Os03g0666200 Os03g0666200 protein in Oryza sativa

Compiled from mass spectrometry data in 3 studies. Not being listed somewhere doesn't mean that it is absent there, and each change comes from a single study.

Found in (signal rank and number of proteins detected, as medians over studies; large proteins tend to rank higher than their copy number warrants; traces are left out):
* leaf  #1500 of 7700 (2 studies, 1300 to 1600)
* seed  #1700 of 6000 (1 study)
* seedling  #2000 of 4200 (1 study)